Glycine max LOC100500215 Tubulin-specific chaperone A [C6T107]

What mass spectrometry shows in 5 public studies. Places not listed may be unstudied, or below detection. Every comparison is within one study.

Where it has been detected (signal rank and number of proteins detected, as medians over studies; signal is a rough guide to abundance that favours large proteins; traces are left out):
seed — #1100 of 3500 (1 study)
tempeh (microbial community with Glycine max) — #620 of 1100 (1 study)
radicle — #1200 of 3100 (1 study)
alternative protein food — #1700 of 4300 (1 study)
leaf — #3000 of 7200 (1 study)